== Note:Similar to DUS3 tRNA-dihydrouridine(47) synthase (DUS3), Yarrowia lipolytica ==

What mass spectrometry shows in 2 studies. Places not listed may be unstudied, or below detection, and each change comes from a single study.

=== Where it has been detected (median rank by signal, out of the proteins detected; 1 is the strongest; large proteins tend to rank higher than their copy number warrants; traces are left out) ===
cultured cells  #1300 of 4300 (2 studies, 1200 to 1400)

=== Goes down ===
29 h vs 8 h, in Yarrowia lipolytica W29 cells in a time-course culture: 1.4-fold (n=2)
50 h vs 8 h, in Yarrowia lipolytica W29 cells in a time-course culture: 1.4-fold (n=3)